Title: ACAP2 Arf-GAP with coiled-coil, ANK repeat and PH domain-containing protein 2, Gallus gallus [Q5ZK62]

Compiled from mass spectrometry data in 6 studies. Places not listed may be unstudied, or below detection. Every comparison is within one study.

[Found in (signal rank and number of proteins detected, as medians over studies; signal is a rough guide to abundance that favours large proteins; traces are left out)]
bursa of Fabricius (Gallus gallus with Reticuloendotheliosis virus): #1200 of 5600 (1 study)
DT40 cells: #1900 of 5100 (2 studies, 1400 to 2400)
chondrogenic micromass culture: #3200 of 5900 (1 study)
liver: #3300 of 5300 (1 study)
brain: #3600 of 6300 (1 study)

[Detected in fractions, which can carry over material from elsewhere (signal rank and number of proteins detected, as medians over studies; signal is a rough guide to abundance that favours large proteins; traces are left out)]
DT40 cells, chromatin: #1500 of 5700 (1 study)